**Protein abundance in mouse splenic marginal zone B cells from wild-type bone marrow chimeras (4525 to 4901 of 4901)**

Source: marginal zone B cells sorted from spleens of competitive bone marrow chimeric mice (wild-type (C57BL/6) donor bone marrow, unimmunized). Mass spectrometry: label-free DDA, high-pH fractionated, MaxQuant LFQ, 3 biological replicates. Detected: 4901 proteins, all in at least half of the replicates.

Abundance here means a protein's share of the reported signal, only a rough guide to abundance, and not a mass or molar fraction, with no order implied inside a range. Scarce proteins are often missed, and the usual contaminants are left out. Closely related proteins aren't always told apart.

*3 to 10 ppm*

| Gene name | Accession | Description |
| --- | --- | --- |
| Acad11 | Q80XL6 | Acyl-CoA dehydrogenase family member 11 |
| Actn1 | Q7TPR4 | Alpha-actinin-1 |
| Actr6 | Q9D864 | Actin-related protein 6 |
| Aff4 | Q9ESC8 | AF4/FMR2 family member 4 |
| Ahdc1 | Q6PAL7 | Transcription factor Gibbin |
| Aldh7a1 | Q9DBF1 | Alpha-aminoadipic semialdehyde dehydrogenase |
| Amfr | Q9R049 | E3 ubiquitin-protein ligase AMFR |
| Ankrd17 | Q99NH0 | Ankyrin repeat domain-containing protein 17 |
| Ankrd28 | Q505D1 | Serine/threonine-protein phosphatase 6 regulatory ankyrin repeat subunit A |
| Ankzf1 | Q80UU1 | tRNA endonuclease ANKZF1 |
| Ap5z1 | Q3U829 | AP-5 complex subunit zeta-1 |
| Arhgap18 | Q8K0Q5 | Rho GTPase-activating protein 18 |
| Arhgap24 | Q8C4V1 | Rho GTPase-activating protein 24 |
| Armc6 | Q8BNU0 | Armadillo repeat-containing protein 6 |
| Arrdc1 | Q99KN1 | Arrestin domain-containing protein 1 |
| Atf2 | P16951 | Cyclic AMP-dependent transcription factor ATF-2 |
| Atg2a | Q6P4T0 | Autophagy-related protein 2 homolog A |
| Atl2 | Q6PA06 | Atlastin-2 |
| Atp11b | Q6DFW5 | Phospholipid-transporting ATPase IF |
| Atp6v0a1 | Q9Z1G4 | V-type proton ATPase 116 kDa subunit a 1 |
| Atp6v1f | Q9D1K2 | V-type proton ATPase subunit F |
| Atxn1 | P54254 | Ataxin-1 |
| Atxn2 | O70305 | Ataxin-2 |
| Bbx | Q8VBW5 | HMG box transcription factor BBX |
| Cabin1 | G3X8Q1 | Calcineurin-binding protein cabin-1 |
| Cacul1 | Q8R0X2 | CDK2-associated and cullin domain-containing protein 1 |
| Casp7 | P97864 | Caspase-7 |
| Cbfa2t3/Runx1t1 | O54972 | Protein CBFA2T3 |
| Cc2d1a | Q8K1A6 | Coiled-coil and C2 domain-containing protein 1A |
| Ccdc174 | Q3U155 | Coiled-coil domain-containing protein 174 |
| Ccdc88c | Q6VGS5 | Protein Daple |
| Cdan1 | Q8CC12 | Codanin-1 |
| Cdc27 | A2A6Q5 | Cell division cycle protein 27 homolog |
| Cdk5rap2 | Q8K389 | CDK5 regulatory subunit-associated protein 2 |
| Cep97 | Q9CZ62 | Centrosomal protein of 97 kDa |
| Cfap36 | Q8C6E0 | Cilia- and flagella-associated protein 36 |
| Chd9 | Q8BYH8 | Chromodomain-helicase-DNA-binding protein 9 |
| Chka | O54804 | Choline kinase alpha |
| Clcn7 | O70496 | H(+)/Cl(-) exchange transporter 7 |
| Clk3 | O35492 | Dual specificity protein kinase CLK3 |
| Cnot4 | Q8BT14 | CCR4-NOT transcription complex subunit 4 |
| Cnot7 | Q60809 | CCR4-NOT transcription complex subunit 7 |
| Cnst | Q8CBC4 | Consortin |
| Coa5 | Q99M07 | Cytochrome c oxidase assembly factor 5 |
| Cog1 | Q9Z160 | Conserved oligomeric Golgi complex subunit 1 |
| Cog7 | Q3UM29 | Conserved oligomeric Golgi complex subunit 7 |
| Col1a1 | P11087 | Collagen alpha-1(I) chain |
| Coq8b | Q566J8 | Atypical kinase COQ8B, mitochondrial |
| Cuedc2 | Q9CXX9 | CUE domain-containing protein 2 |
| Cytip | Q91VY6 | Cytohesin-interacting protein |
| Dalrd3 | Q6PJN8 | DALR anticodon-binding domain-containing protein 3 |
| Dcaf11 | Q91VU6 | DDB1- and CUL4-associated factor 11 |
| Ddb2 | Q99J79 | DNA damage-binding protein 2 |
| Dennd11 | Q3UHG7 | DENN domain-containing protein 11 |
| Dennd4a | E9Q8V6 | DENN domain containing 4A |
| Depdc5 | P61460 | GATOR1 complex protein DEPDC5 |
| Derl2 | Q8BNI4 | Derlin-2 |
| Dgcr8 | Q9EQM6 | Microprocessor complex subunit DGCR8 |
| Dhx33 | Q80VY9 | ATP-dependent RNA helicase DHX33 |
| Dhx40 | Q6PE54 | Probable ATP-dependent RNA helicase DHX40 |
| Dhx57 | Q6P5D3 | Putative ATP-dependent RNA helicase DHX57 |
| Dicer1 | Q8R418 | Endoribonuclease Dicer |
| Dipk1a | Q9D6I7 | Divergent protein kinase domain 1A |
| Dlg1 | Q811D0 | Disks large homolog 1 |
| Dmac2 | Q9D7K5 | Distal membrane-arm assembly complex protein 2 |
| Dmxl1 | Q6PNC0 | DmX-like protein 1 |
| Dnajb12 | Q9QYI4 | DnaJ homolog subfamily B member 12 |
| Dph1 | Q5NCQ5 | 2-(3-amino-3-carboxypropyl)histidine synthase subunit 1 |
| Dph2 | Q9CR25 | 2-(3-amino-3-carboxypropyl)histidine synthase subunit 2 |
| Dph6 | Q9CQ28 | Diphthine--ammonia ligase |
| Dpp7 | Q9ET22 | Dipeptidyl peptidase 2 |
| Dtx2 | Q8R3P2 | Probable E3 ubiquitin-protein ligase DTX2 |
| Dym | Q8CHY3 | Dymeclin |
| Ehhadh | Q9DBM2 | Peroxisomal bifunctional enzyme |
| Eif2ak4 | Q9QZ05 | eIF-2-alpha kinase GCN2 |
| Elk4 | P41158 | ETS domain-containing protein Elk-4 |
| Entpd6 | Q3U0P5 | Ectonucleoside triphosphate diphosphohydrolase 6 |
| Epc2 | Q8C0I4 | Enhancer of polycomb homolog 2 |
| Epg5 | Q80TA9 | Ectopic P granules protein 5 homolog |
| Etv3 | Q8R4Z4 | ETS translocation variant 3 |
| F8a1 | Q00558 | 40-kDa huntingtin-associated protein |
| Fahd1 | Q8R0F8 | Oxaloacetate tautomerase FAHD1, mitochondrial |
| Fam20b | Q8VCS3 | Glycosaminoglycan xylosylkinase |
| Fam210b | Q9D8B6 | Protein FAM210B, mitochondrial |
| Fam91a1 | Q3UVG3 | Protein FAM91A1 |
| Fastkd5 | Q7TMV3 | FAST kinase domain-containing protein 5, mitochondrial |
| Fbxl20 | Q9CZV8 | F-box/LRR-repeat protein 20 |
| Fbxo28 | Q8BIG4 | F-box only protein 28 |
| Fbxw11/Btrc | Q5SRY7 | F-box/WD repeat-containing protein 11 |
| Fhip2a | Q8CDM8 | FHF complex subunit HOOK interacting protein 2A |
| Fibp | Q9JI19 | Acidic fibroblast growth factor intracellular-binding protein |
| Flot1 | O08917 | Flotillin-1 |
| Foxn3 | Q499D0 | Forkhead box protein N3 |
| Galnt12 | Q8BGT9 | Polypeptide N-acetylgalactosaminyltransferase 12 |
| Gba1 | P17439 | Lysosomal acid glucosylceramidase |
| Gclm | O09172 | Glutamate--cysteine ligase regulatory subunit |
| Gde1 | Q9JL56 | Glycerophosphodiester phosphodiesterase 1 |
| Gimap6 | Q8K349 | GTPase IMAP family member 6 |
| Glcci1 | Q8K3I9 | Glucocorticoid-induced transcript 1 protein |
| Glipr2 | Q9CYL5 | Golgi-associated plant pathogenesis-related protein 1 |
| Gmeb1 | Q9JL60 | Glucocorticoid modulatory element-binding protein 1 |
| Gnpat | P98192 | Dihydroxyacetone phosphate acyltransferase |
| Golt1b | Q9CR60 | Vesicle transport protein GOT1B |
| Gon4l | Q9DB00 | GON-4-like protein |
| Gpatch4 | Q3TFK5 | G patch domain-containing protein 4 |
| Gpcpd1 | Q8C0L9 | Glycerophosphocholine phosphodiesterase GPCPD1 |
| Gpn2 | Q8VEJ1 | GPN-loop GTPase 2 |
| Gramd2b | Q6PEM6 | GRAM domain-containing protein 2B |
| Gse1 | Q3U3C9 | Genetic suppressor element 1 |
| H6pd | Q8CFX1 | GDH/6PGL endoplasmic bifunctional protein |
| Hcfc2 | Q9D968 | Host cell factor 2 |
| Hdac6 | Q9Z2V5 | Protein deacetylase HDAC6 |
| Hemk2 | Q6SKR2 | Methyltransferase HEMK2 |
| Hhex | P43120 | Hematopoietically-expressed homeobox protein Hhex |
| Hlcs | Q920N2 | Biotin--protein ligase |
| Hps1 | O08983 | BLOC-3 complex member HPS1 |
| Hps6 | Q8BLY7 | BLOC-2 complex member HPS6 |
| Hspa13 | Q8BM72 | Heat shock 70 kDa protein 13 |
| Hypk | Q9CR41 | Huntingtin-interacting protein K |
| Ift27 | Q9D0P8 | Intraflagellar transport protein 27 homolog |
| Igf2r | Q07113 | Cation-independent mannose-6-phosphate receptor |
| Ikbke | Q9R0T8 | Inhibitor of nuclear factor kappa-B kinase subunit epsilon |
| Il2rg | P34902 | Cytokine receptor common subunit gamma |
| Ing1 | Q9QXV3 | Inhibitor of growth protein 1 |
| Inpp4b | Q6P1Y8 | Type II inositol 3,4-bisphosphate 4-phosphatase |
| Ipcef1 | Q5DU31 | Interactor protein for cytohesin exchange factors 1 |
| Itgb1 | P09055 | Integrin beta-1 |
| Jak3 | Q62137 | Tyrosine-protein kinase JAK3 |
| Jmjd7 | P0C872 | Bifunctional peptidase and (3S)-lysyl hydroxylase Jmjd7 |
| Jund | P15066 | Transcription factor JunD |
| Kansl3 | A2RSY1 | KAT8 regulatory NSL complex subunit 3 |
| Kcmf1 | Q80UY2 | E3 ubiquitin-protein ligase KCMF1 |
| Kifc1 | Q9QWT9 | Kinesin-like protein KIFC1 |
| Kmt2b | O08550 | Histone-lysine N-methyltransferase 2B |
| Knop1 | Q9Z2Q2 | Lysine-rich nucleolar protein 1 |
| L3mbtl3 | Q8BLB7 | Lethal(3)malignant brain tumor-like protein 3 |
| Lamtor2 | Q9JHS3 | Ragulator complex protein LAMTOR2 |
| Lbh | Q9CX60 | Protein LBH |
| Lipt1 | Q8VCM4 | Lipoyl amidotransferase LIPT1, mitochondrial |
| Lman2l | P59481 | VIP36-like protein |
| Lrrc41 | Q8K1C9 | Leucine-rich repeat-containing protein 41 |
| Lrrfip2 | Q91WK0 | Leucine-rich repeat flightless-interacting protein 2 |
| Ltb | P41155 | Lymphotoxin-beta |
| Lysmd2 | Q9D7V2 | LysM and putative peptidoglycan-binding domain-containing protein 2 |
| Map2k5 | Q9WVS7 | Dual specificity mitogen-activated protein kinase kinase 5 |
| Map2k7 | Q8CE90 | Dual specificity mitogen-activated protein kinase kinase 7 |
| Map3k1 | P53349 | Mitogen-activated protein kinase kinase kinase 1 |
| Map3k2 | Q61083 | Mitogen-activated protein kinase kinase kinase 2 |
| Map4k4/Tnik | P97820 | Mitogen-activated protein kinase kinase kinase kinase 4 |
| Med11 | Q9D8C6 | Mediator of RNA polymerase II transcription subunit 11 |
| Med15 | Q924H2 | Mediator of RNA polymerase II transcription subunit 15 |
| Med6 | Q921D4 | Mediator of RNA polymerase II transcription subunit 6 |
| Mettl13 | Q91YR5 | eEF1A lysine and N-terminal methyltransferase |
| Mettl4 | Q3U034 | N(6)-adenine-specific methyltransferase METTL4 |
| Mfn1 | Q811U4 | Mitofusin-1 |
| Mga | A2AWL7 | MAX gene-associated protein |
| Micu2 | Q8CD10 | Calcium uptake protein 2, mitochondrial |
| Mipep | A6H611 | Mitochondrial intermediate peptidase |
| Mitd1 | Q8VDV8 | MIT domain-containing protein 1 |
| Mknk1 | O08605 | MAP kinase-interacting serine/threonine-protein kinase 1 |
| Mllt1 | Q9ERL0 | Btk-PH-domain binding protein |
| Mmab | Q9D273 | Corrinoid adenosyltransferase MMAB |
| Mmgt1 | Q8K273 | ER membrane protein complex subunit 5 |
| Mnt | O08789 | Max-binding protein MNT |
| Mon1b | Q8BMQ8 | Vacuolar fusion protein MON1 homolog B |
| Mpeg1 | A1L314 | Macrophage-expressed gene 1 protein |
| Mpi | Q924M7 | Mannose-6-phosphate isomerase |
| Mrpl10 | Q3TBW2 | Large ribosomal subunit protein uL10m |
| Mrps24 | Q9CQV5 | Small ribosomal subunit protein uS3m |
| Mrps25 | Q9D125 | Small ribosomal subunit protein mS25 |
| Mrps31 | Q61733 | Small ribosomal subunit protein mS31 |
| Mterf2 | Q8BKY8 | Transcription termination factor 2, mitochondrial |
| Mtf2 | Q02395 | Metal-response element-binding transcription factor 2 |
| Mtmr14 | Q8VEL2 | Phosphatidylinositol-3,5-bisphosphate 3-phosphatase MTMR14 |
| Mzt2 | Q9CQ25 | Mitotic-spindle organizing protein 2 |
| N4bp1 | Q6A037 | NEDD4-binding protein 1 |
| Natd1 | Q9DBW3 | Protein NATD1 |
| Ncapd2 | Q8K2Z4 | Condensin complex subunit 1 |
| Ncapg | E9PWG6 | Non-SMC condensin I complex, subunit G |
| Nckipsd | Q9ESJ4 | NCK-interacting protein with SH3 domain |
| Ndst1 | Q3UHN9 | Bifunctional heparan sulfate N-deacetylase/N-sulfotransferase 1 |
| Nfx1 | B1AY10 | Transcriptional repressor NF-X1 |
| Nhej1 | Q3KNJ2 | Non-homologous end-joining factor 1 |
| Nin | Q61043 | Ninein |
| Nkap | Q9D0F4 | NF-kappa-B-activating protein |
| Noa1 | Q9JJG9 | Nitric oxide-associated protein 1 |
| Nrbf2 | Q8VCQ3 | Nuclear receptor-binding factor 2 |
| Nt5dc3 | Q3UHB1 | 5'-nucleotidase domain-containing protein 3 |
| Odf2 | A3KGV1 | Outer dense fiber protein 2 |
| Ogfod1 | Q3U0K8 | Prolyl 3-hydroxylase OGFOD1 |
| Orc5 | Q9WUV0 | Origin recognition complex subunit 5 |
| Osbpl2 | Q8BX94 | Oxysterol-binding protein-related protein 2 |
| P10404 | P10404 | MLV-related proviral Env polyprotein |
| Pan2 | Q8BGF7 | PAN2-PAN3 deadenylation complex catalytic subunit Pan2 |
| Pc | Q05920 | Pyruvate carboxylase, mitochondrial |
| Pcgf1 | Q8R023 | Polycomb group RING finger protein 1 |
| Pdcd7 | Q9WTY1 | Programmed cell death protein 7 |
| Pdp2 | Q504M2 | [Pyruvate dehydrogenase [acetyl-transferring]]-phosphatase 2, mitochondrial |
| Pelo | Q80X73 | Protein pelota homolog |
| Pex16 | Q91XC9 | Peroxisomal membrane protein PEX16 |
| Pex3 | Q9QXY9 | Peroxisomal biogenesis factor 3 |
| Pf4 | Q9Z126 | Platelet factor 4 |
| Pgm2l1 | Q8CAA7 | Glucose 1,6-bisphosphate synthase |
| Pik3c2a | Q61194 | Phosphatidylinositol 4-phosphate 3-kinase C2 domain-containing subunit alpha |
| Pik3ca | P42337 | Phosphatidylinositol 4,5-bisphosphate 3-kinase catalytic subunit alpha isoform |
| Pip4p2 | Q9CZX7 | Type 2 phosphatidylinositol 4,5-bisphosphate 4-phosphatase |
| Pkn2 | Q8BWW9 | Serine/threonine-protein kinase N2 |
| Plaur | P35456 | Urokinase plasminogen activator surface receptor |
| Plekha1 | Q8BUL6 | Pleckstrin homology domain-containing family A member 1 |
| Plekhm1 | Q7TSI1 | Pleckstrin homology domain-containing family M member 1 |
| Plxnc1 | Q9QZC2 | Plexin-C1 |
| Pms2 | P54279 | Mismatch repair endonuclease PMS2 |
| Pnkd | Q69ZP3 | Probable thioesterase PNKD |
| Polr3d | Q91WD1 | DNA-directed RNA polymerase III subunit RPC4 |
| Polr3e | Q9CZT4 | DNA-directed RNA polymerase III subunit RPC5 |
| Ppcdc | Q8BZB2 | Phosphopantothenoylcysteine decarboxylase |
| Ppfibp2 | O35711 | Liprin-beta-2 |
| Ppm1d | Q9QZ67 | Protein phosphatase 1D |
| Ppm1k | Q8BXN7 | Protein phosphatase Mn(2+)-dependent 1K |
| Ppp6r2 | Q8R3Q2 | Serine/threonine-protein phosphatase 6 regulatory subunit 2 |
| Prim1 | P20664 | DNA primase small subunit |
| Prxl2b | Q9DB60 | Prostamide/prostaglandin F synthase |
| Ptpra | P18052 | Receptor-type tyrosine-protein phosphatase alpha |
| Ptpre | P49446 | Receptor-type tyrosine-protein phosphatase epsilon |
| Pum1 | Q80U78 | Pumilio homolog 1 |
| Q3TTL0 | Q3TTL0 | Uncharacterized protein C3orf38 homolog |
| Q3UE31 | Q3UE31 | Uncharacterized protein KIAA0930 homolog |
| Q5EBG8 | Q5EBG8 | Uncharacterized protein C1orf50 homolog |
| Q8BGC1 | Q8BGC1 | UPF0489 protein C5orf22 homolog |
| Q91V76 | Q91V76 | Ester hydrolase C11orf54 homolog |
| R3hcc1l | Q8BJM3 | Coiled-coil domain-containing protein R3HCC1L |
| Rab29 | Q91YQ1 | Ras-related protein Rab-7L1 |
| Rabgap1l | A6H6A9 | Rab GTPase-activating protein 1-like |
| Rad17 | Q6NXW6 | Cell cycle checkpoint protein RAD17 |
| Rap2b | P61226 | Ras-related protein Rap-2b |
| Rcbtb2 | Q99LJ7 | RCC1 and BTB domain-containing protein 2 |
| Reep4 | Q8K072 | Receptor expression-enhancing protein 4 |
| Rexo1 | Q7TT28 | RNA exonuclease 1 homolog |
| Rmnd5a | Q80YQ8 | E3 ubiquitin-protein ligase RMND5A |
| Rnf169 | E9Q7F2 | E3 ubiquitin-protein ligase RNF169 |
| Rnf214 | Q8BFU3 | RING finger protein 214 |
| Rps6kb1 | Q8BSK8 | Ribosomal protein S6 kinase beta-1 |
| Rybp | Q8CCI5 | RING1 and YY1-binding protein |
| Samd1 | D3YXK1 | Sterile alpha motif domain-containing protein 1 |
| Sco2 | Q8VCL2 | Protein SCO2 homolog, mitochondrial |
| Scyl3 | Q9DBQ7 | Protein-associating with the carboxyl-terminal domain of ezrin |
| Sec24a | Q3U2P1 | Protein transport protein Sec24A |
| Secisbp2 | Q3U1C4 | Selenocysteine insertion sequence-binding protein 2 |
| Senp6 | Q6P7W0 | Sentrin-specific protease 6 |
| Serhl | Q9EPB5 | Serine hydrolase-like protein |
| Sfxn5 | Q925N0 | Sideroflexin-5 |
| Sgsh | Q9EQ08 | Heparan N-sulfatase |
| Sidt2 | Q8CIF6 | SID1 transmembrane family member 2 |
| Sirpa | P97797 | Tyrosine-protein phosphatase non-receptor type substrate 1 |
| Sirt6 | P59941 | NAD-dependent protein deacylase sirtuin-6 |
| Slc12a9 | Q99MR3 | Solute carrier family 12 member 9 |
| Slc25a35 | Q5SWT3 | Solute carrier family 25 member 35 |
| Slc25a40 | Q8BGP6 | Mitochondrial glutathione transporter SLC25A40 |
| Slc25a46 | Q9CQS4 | Mitochondrial outer membrane protein SLC25A46 |
| Slc7a6os | Q7TPE5 | Probable RNA polymerase II nuclear localization protein SLC7A6OS |
| Slx4 | Q6P1D7 | Structure-specific endonuclease subunit SLX4 |
| Smad4 | P97471 | Mothers against decapentaplegic homolog 4 |
| Smarcad1 | Q04692 | SWI/SNF-related matrix-associated actin-dependent regulator of chromatin subfamily A containing DEAD/H box 1 |
| Smg7 | Q5RJH6 | Nonsense-mediated mRNA decay factor SMG7 |
| Smg9 | Q9DB90 | Nonsense-mediated mRNA decay factor SMG9 |
| Snap47 | Q8R570 | Synaptosomal-associated protein 47 |
| Snx8 | Q8CFD4 | Sorting nexin-8 |
| Sp4 | Q62445 | Transcription factor Sp4 |
| Sphk2 | Q9JIA7 | Sphingosine kinase 2 |
| Spryd7 | Q3TFQ1 | SPRY domain-containing protein 7 |
| Sra1 | Q80VJ2 | Steroid receptor RNA activator 1 |
| Srfbp1 | Q9CZ91 | Serum response factor-binding protein 1 |
| Srgap2 | Q91Z67 | SLIT-ROBO Rho GTPase-activating protein 2 |
| Srr | Q9QZX7 | Serine racemase |
| Ssr3 | Q9DCF9 | Translocon-associated protein subunit gamma |
| St14 | P56677 | Suppressor of tumorigenicity 14 protein homolog |
| Stam | P70297 | Signal transducing adapter molecule 1 |
| Stard7 | Q8R1R3 | StAR-related lipid transfer protein 7, mitochondrial |
| Stat4 | P42228 | Signal transducer and activator of transcription 4 |
| Stk38l | Q7TSE6 | Serine/threonine-protein kinase 38-like |
| Stx16 | Q8BVI5 | Syntaxin-16 |
| Stxbp5 | Q8K400 | Syntaxin-binding protein 5 |
| Supt20h | Q7TT00 | Transcription factor SPT20 homolog |
| Taf1 | Q80UV9 | Transcription initiation factor TFIID subunit 1 |
| Taf11 | Q99JX1 | Transcription initiation factor TFIID subunit 11 |
| Tarbp1 | E9Q368 | tRNA (guanosine(18)-2'-O)-methyltransferase TARBP1 |
| Tcf4 | Q60722 | Transcription factor 4 |
| Tdrd7 | Q8K1H1 | Tudor domain-containing protein 7 |
| Telo2 | Q9DC40 | Telomere length regulation protein TEL2 homolog |
| Tgfbrap1 | Q3UR70 | Transforming growth factor-beta receptor-associated protein 1 |
| Thbs4 | Q9Z1T2 | Thrombospondin-4 |
| Thg1l | Q9CY52 | Probable tRNA(His) guanylyltransferase |
| Thnsl1 | Q8BH55 | Threonine synthase-like 1 |
| Thtpa | Q8JZL3 | Thiamine-triphosphatase |
| Tmem143 | Q8VD26 | Transmembrane protein 143 |
| Tmem9b | Q9JJR8 | Transmembrane protein 9B |
| Tnfrsf13b | Q9ET35 | Tumor necrosis factor receptor superfamily member 13B |
| Top2a | Q01320 | DNA topoisomerase 2-alpha |
| Trip13 | Q3UA06 | Pachytene checkpoint protein 2 homolog |
| Tsc2 | Q61037 | Tuberin |
| Tsc22d2 | E9Q7M2 | TSC22 domain family protein 2 |
| Txlng | Q8BHN1 | Gamma-taxilin |
| Tyk2 | Q9R117 | Non-receptor tyrosine-protein kinase TYK2 |
| Ube2f | Q9CY34 | NEDD8-conjugating enzyme UBE2F |
| Ube3b | Q9ES34 | Ubiquitin-protein ligase E3B |
| Ubl7 | Q91W67 | Ubiquitin-like protein 7 |
| Ubr3 | Q5U430 | E3 ubiquitin-protein ligase UBR3 |
| Usp16 | Q99LG0 | Ubiquitin carboxyl-terminal hydrolase 16 |
| Usp34 | Q6ZQ93 | Ubiquitin carboxyl-terminal hydrolase 34 |
| Usp38 | Q8BW70 | Ubiquitin carboxyl-terminal hydrolase 38 |
| Vat1 | Q62465 | Synaptic vesicle membrane protein VAT-1 homolog |
| Vps37a | Q8CHS8 | Vacuolar protein sorting-associated protein 37A |
| Vps37b | Q8R0J7 | Vacuolar protein sorting-associated protein 37B |
| Vti1a | O89116 | Vesicle transport through interaction with t-SNAREs homolog 1A |
| Wdr24 | Q8CFJ9 | GATOR2 complex protein WDR24 |
| Wdr7 | Q920I9 | WD repeat-containing protein 7 |
| Ypel5 | P62700 | Protein yippee-like 5 |
| Zc3h12a | Q5D1E7 | Endoribonuclease ZC3H12A |
| Zc3h3 | Q8CHP0 | Zinc finger CCCH domain-containing protein 3 |
| Zcrb1 | Q9CZ96 | Zinc finger CCHC-type and RNA-binding motif-containing protein 1 |
| Zdhhc17 | Q80TN5 | Palmitoyltransferase ZDHHC17 |
| Zfand2b | Q91X58 | AN1-type zinc finger protein 2B |
| Zfc3h1 | B2RT41 | Zinc finger, C3H1-type containing |
| Zfp292 | Q9Z2U2 | Zinc finger protein 292 |
| Zfyve19 | Q9DAZ9 | Abscission/NoCut checkpoint regulator |
| Zhx1 | P70121 | Zinc fingers and homeoboxes protein 1 |
| Znf106 | O88466 | Zinc finger protein 106 |
| Znf131 | Q8K3J5 | Zinc finger protein 131 |
| Znf24 | Q91VN1 | Zinc finger protein 24 |
| Znf280c | Q6P3Y5 | Zinc finger protein 280C |
| Znf280d | Q68FE8 | Zinc finger protein 280D |
| Znf385a | Q8VD12 | Zinc finger protein 385A |
| Znf451 | Q8C0P7 | E3 SUMO-protein ligase ZNF451 |
| Znf598 | Q80YR4 | E3 ubiquitin-protein ligase ZNF598 |
| Znf652 | Q5DU09 | Zinc finger protein 652 |
| Znf668 | Q8K2R5 | Zinc finger protein 668 |
| Znf687 | Q9D2D7 | Zinc finger protein 687 |
| Zwint | Q9CQU5 | Outer kinetochore KNL1 complex subunit ZWINT |
| Zyg11b | Q3UFS0 | Protein zyg-11 homolog B |

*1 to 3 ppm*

| Symbol | Protein id | Protein |
| --- | --- | --- |
| Aagab | Q8R2R3 | Alpha- and gamma-adaptin-binding protein p34 |
| Ankib1 | Q6ZPS6 | Ankyrin repeat and IBR domain-containing protein 1 |
| Ap4e1 | Q80V94 | AP-4 complex subunit epsilon-1 |
| Arap2 | Q8BZ05 | Arf-GAP with Rho-GAP domain, ANK repeat and PH domain-containing protein 2 |
| Asb3 | Q9WV72 | Ankyrin repeat and SOCS box protein 3 |
| Bfar | Q8R079 | Bifunctional apoptosis regulator |
| Camkk2 | Q8C078 | Calcium/calmodulin-dependent protein kinase kinase 2 |
| Cib1 | Q9Z0F4 | Calcium and integrin-binding protein 1 |
| Csad | Q9DBE0 | Cysteine sulfinic acid decarboxylase |
| Dnmbp | Q6TXD4 | Dynamin-binding protein |
| Flnb | Q80X90 | Filamin-B |
| Golga7 | Q91W53 | Golgin subfamily A member 7 |
| Gpatch2l | Q6PE65 | G patch domain-containing protein 2-like |
| Gpsm1 | Q6IR34 | G-protein-signaling modulator 1 |
| Hbs1l | Q69ZS7 | HBS1-like protein |
| Hirip3 | Q8BLH7 | HIRA-interacting protein 3 |
| Ift140 | E9PY46 | Intraflagellar transport protein 140 homolog |
| Iqcb1 | Q8BP00 | IQ calmodulin-binding motif-containing protein 1 |
| Kiaa0319l | Q8K135 | Dyslexia-associated protein KIAA0319-like protein |
| Kptn | Q8VCX6 | KICSTOR complex protein kaptin |
| Lonp2 | Q9DBN5 | Lon protease homolog 2, peroxisomal |
| Madd | Q80U28 | MAP kinase-activating death domain protein |
| Mpnd | Q3TV65 | MPN domain-containing protein |
| Pfkfb2 | P70265 | 6-phosphofructo-2-kinase/fructose-2,6-bisphosphatase 2 |
| Rasgrp3 | Q6NZH9 | RAS, guanyl releasing protein 3 |
| Rb1cc1 | Q9ESK9 | RB1-inducible coiled-coil protein 1 |
| Rpusd3 | Q14AI6 | Mitochondrial mRNA pseudouridine synthase Rpusd3 |
| Tcp11l2 | Q8K1H7 | T-complex protein 11-like protein 2 |
| Thap12 | Q9CUX1 | 52 kDa repressor of the inhibitor of the protein kinase |
| Tmem260 | Q8BMD6 | Protein O-mannosyl-transferase TMEM260 |
| Tnrc6b | Q8BKI2 | Trinucleotide repeat-containing gene 6B protein |
| Tns3 | Q5SSZ5 | Tensin-3 |
| Trit1 | Q80UN9 | tRNA dimethylallyltransferase |
| Tsc1 | Q9EP53 | Hamartin |
| Ttf2 | Q5NC05 | Transcription termination factor 2 |
| Wdr41 | Q3UDP0 | WD repeat-containing protein 41 |
| Yeats2 | Q3TUF7 | YEATS domain-containing protein 2 |
| Zng1 | Q8VEH6 | Zinc-regulated GTPase metalloprotein activator 1 |